# TATA-binding protein-associated factor BTAF1 (BTAF1) in Arabidopsis thaliana

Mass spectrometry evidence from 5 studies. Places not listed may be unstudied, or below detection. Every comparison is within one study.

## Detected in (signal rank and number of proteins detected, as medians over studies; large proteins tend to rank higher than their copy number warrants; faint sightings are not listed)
whole plant: #5000 of 10000 (1 study)
root: #4200 of 7100 (2 studies, 3300 to 5100)

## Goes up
imbibed (48 h) vs freshly harvested seeds, polysomal fraction [seeds of Arabidopsis thaliana accession Col-0]: 3× (n=3)

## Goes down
Cvi-0 vs Col-0, imbibed seeds, monosomal fraction [seeds of Arabidopsis thaliana accession Cvi-0 vs seeds of Arabidopsis thaliana accession Col-0]: 3.8× (n=3)

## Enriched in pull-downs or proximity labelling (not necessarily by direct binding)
CHR4 pull-down vs YFP alone [GFP-trap pull-downs from nuclei of Arabidopsis thaliana shoot tissue]: 21× (n=3)